**Chlamydomonas reinhardtii CHLRE_12g495850v5, 3-oxoacyl-[acyl-carrier-protein] reductase**

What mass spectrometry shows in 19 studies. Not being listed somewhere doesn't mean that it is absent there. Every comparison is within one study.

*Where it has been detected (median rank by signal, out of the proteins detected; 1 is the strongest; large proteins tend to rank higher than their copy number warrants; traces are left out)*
- cultured cells | #440 of 2300 (15 studies, middle half 280 to 580)

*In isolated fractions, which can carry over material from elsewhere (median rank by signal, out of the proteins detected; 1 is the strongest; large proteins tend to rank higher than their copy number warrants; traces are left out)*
- cultured cells, mitochondria | #46 of 600 (1 study)
- cultured cells, thylakoid membranes | #180 of 1300 (1 study)
- cultured cells, membranes | #280 of 1800 (1 study)
- cultured cells, thylakoids | #330 of 2200 (1 study)
- cultured cells, extracellular vesicles | #270 of 1400 (1 study)

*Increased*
- very low CO2 (24 h) vs high CO2, in wild type [Chlamydomonas reinhardtii CC-4349 cells grown photoautotrophically]: 2.2× (n=6)
- very low CO2 (24 h) vs high CO2, in CP12 deletion mutant [Chlamydomonas reinhardtii CC-4349 cells grown photoautotrophically]: 1.6× (n=6)